Title: Pseudomonas aeruginosa pilR – Response regulator protein PilR [Q00934]

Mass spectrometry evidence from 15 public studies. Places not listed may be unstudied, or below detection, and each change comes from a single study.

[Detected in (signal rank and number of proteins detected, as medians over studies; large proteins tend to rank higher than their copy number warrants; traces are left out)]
  cultured cells (Pseudomonas aeruginosa with Pseudomonas phage WCHPA-P1) [rank 950 of 3400 (1 study)]
  cultured cells [rank 1100 of 2800 (13 studies, middle half 1000 to 1300)]
  cultured cells (Pseudomonas aeruginosa with Pseudomonas phage phiKZ) [rank 1200 of 3000 (2 studies, 740 to 1600)]
  intracellular in epithelial cells (Pseudomonas aeruginosa with Homo sapiens) [rank 2800 of 4200 (1 study)]